# cssS Sensor histidine kinase CssS in Bacillus subtilis [O32193]

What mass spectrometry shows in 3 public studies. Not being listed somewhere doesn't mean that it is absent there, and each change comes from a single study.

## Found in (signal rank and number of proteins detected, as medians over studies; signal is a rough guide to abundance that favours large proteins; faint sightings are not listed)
  spores  no. 1100 of 1800 (1 study)
  cultured cells  no. 1500 of 2200 (1 study)

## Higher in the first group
  20 h vs 8 h of biofilm growth [pellicle biofilm of Bacillus subtilis NCIB 3610]: 2.4× (n=3)
  32 h vs 8 h of biofilm growth [pellicle biofilm of Bacillus subtilis NCIB 3610]: 2.3× (n=3)